Peptidyl-prolyl cis-trans isomerase (I79_011130) in Cricetulus griseus

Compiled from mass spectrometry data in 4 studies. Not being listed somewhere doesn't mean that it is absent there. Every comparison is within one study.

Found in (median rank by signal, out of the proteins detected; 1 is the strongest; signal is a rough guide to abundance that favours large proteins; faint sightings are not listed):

- V79 cells | #350 of 2200 (1 study)
- CHO-K1 cells | #1600 of 5000 (2 studies, 1400 to 1800)
- CHO-K1GS cells | #1600 of 4700 (1 study)

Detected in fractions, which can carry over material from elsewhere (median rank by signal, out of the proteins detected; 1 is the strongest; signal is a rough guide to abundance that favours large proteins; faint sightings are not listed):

- CHO cells, culture medium | #99 of 1400 (1 study)

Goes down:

- non-antibody-producing CHO-K1GS cells grown in shake-flask culture | stationary phase (168 h) vs exponential growth phase (96 h) | 2.1× (n=4)